# TG 16:0_17:1_18:1

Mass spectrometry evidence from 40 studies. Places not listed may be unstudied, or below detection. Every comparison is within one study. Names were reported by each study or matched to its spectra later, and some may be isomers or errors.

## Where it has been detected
liver (Mus musculus) — 4 studies
blood plasma (Homo sapiens) — 2 studies
left ventricle (Homo sapiens) — 2 studies
MIA PaCa-2 cells (Homo sapiens) — 2 studies
ear skin (Mus musculus) — 2 studies
blood serum (Mus musculus) — 2 studies
basal ganglia (Mus musculus) — 2 studies
cerebellum (Mus musculus) — 2 studies
cerebral cortex (Mus musculus) — 2 studies
hippocampus (Mus musculus) — 2 studies
hypothalamus (Mus musculus) — 2 studies
medulla (Mus musculus) — 2 studies
midbrain (Mus musculus) — 2 studies
olfactory bulb (Mus musculus) — 2 studies
pons (Mus musculus) — 2 studies
thalamus (Mus musculus) — 2 studies
right ventricle (Ovis aries) — 2 studies
Angus cells (Canis lupus familiaris) — 1 study
Bliley cells (Canis lupus familiaris) — 1 study
C2 cells (Canis lupus familiaris) — 1 study
CML10C2 cells (Canis lupus familiaris) — 1 study
CML6M cells (Canis lupus familiaris) — 1 study
CMT12 cells (Canis lupus familiaris) — 1 study
CMT27 cells (Canis lupus familiaris) — 1 study
D17 cells (Canis lupus familiaris) — 1 study
Den-HSA cells (Canis lupus familiaris) — 1 study
Gracie cells (Canis lupus familiaris) — 1 study
Jones cells (Canis lupus familiaris) — 1 study
Kinsey cells (Canis lupus familiaris) — 1 study
Moresco cells (Canis lupus familiaris) — 1 study
Nike cells (Canis lupus familiaris) — 1 study
OSA8 cells (Canis lupus familiaris) — 1 study
Tyler1 cells (Canis lupus familiaris) — 1 study
Yamane cells (Canis lupus familiaris) — 1 study
skeletal muscle (Danio rerio) — 1 study
head (Drosophila melanogaster) — 1 study
HEK293 cells (Homo sapiens) — 1 study
dedifferentiated liposarcoma cells (Homo sapiens) — 1 study
bone (Homo sapiens) — 1 study
superior frontal grey matter (Homo sapiens) — 1 study
superior frontal white matter (Homo sapiens) — 1 study
superior parietal grey matter (Homo sapiens) — 1 study
superior parietal white matter (Homo sapiens) — 1 study
A375 cells (Homo sapiens) — 1 study
HCT116 spheroids (Homo sapiens) — 1 study
HT-29 spheroids (Homo sapiens) — 1 study
PANC-1 cells (Homo sapiens) — 1 study
blood (Homo sapiens) — 1 study
feces (Homo sapiens) — 1 study
Hep3B cells (Homo sapiens) — 1 study
dorsolateral prefrontal cortex (Homo sapiens) — 1 study
white adipose tissue (Homo sapiens) — 1 study
eye (Mus musculus) — 1 study
skeletal muscle (Mus musculus) — 1 study
testis (Mus musculus) — 1 study
white adipose tissue (Mus musculus) — 1 study
adipose tissue (Mus musculus) — 1 study
blood plasma (Mus musculus) — 1 study
inguinal adipose tissue (Mus musculus) — 1 study
perigonadal adipose tissue (Mus musculus) — 1 study
heart (Mus musculus) — 1 study
liver tumor (Mus musculus) — 1 study
CD8+ T cells (Mus musculus) — 1 study
mPDAC1 cells (Mus musculus) — 1 study
pancreatic tumor cancer cells (Mus musculus) — 1 study
pancreatic cancer cells (Mus musculus) — 1 study
bone marrow-derived macrophages (Mus musculus) — 1 study
brain (Mus musculus) — 1 study

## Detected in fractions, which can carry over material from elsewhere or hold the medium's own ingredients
endothelial cells, extracellular vesicles (Mus musculus) — 1 study
heart, mitochondria (Mus musculus) — 1 study
skeletal muscle, mitochondria (Mus musculus) — 1 study
blood plasma, lipoprotein fractions (Mus musculus) — 1 study

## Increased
Alport syndrome vs healthy control [blood plasma of adult human donors]: 1.7-fold (n=20)
diabetic kidney disease vs healthy control [blood plasma of adult human donors]: 1.7-fold (n=15)
LPS plus IFNγ vs untreated [bone marrow-derived macrophages from mice]: 26-fold (n=4)

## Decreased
pansteatitis-affected vs healthy, in males [plasma of wild male Mozambique tilapia]: 1.5-fold (n=13)
Spade vs wild type at 10 weeks [ear skin of mice at 10 weeks of age]: 2.8-fold (n=3)
lipid-depleted vs lipid-replete serum, in RPMI [KrasG12D; Trp53-null mouse pancreatic ductal adenocarcinoma cells (mPDAC1) cultured in RPMI-1640]: 2.5-fold (n=3)
lipid-depleted vs lipid-replete serum, in TIFM [KrasG12D; Trp53-null mouse pancreatic ductal adenocarcinoma cells (mPDAC1) cultured in TIFM]: 5.7-fold (n=3)
lipid-depleted vs lipid-replete serum, in TIFM + arginine [KrasG12D; Trp53-null mouse pancreatic ductal adenocarcinoma cells (mPDAC1) cultured in TIFM supplemented with 1.149 mM arginine]: 2.6-fold (n=3)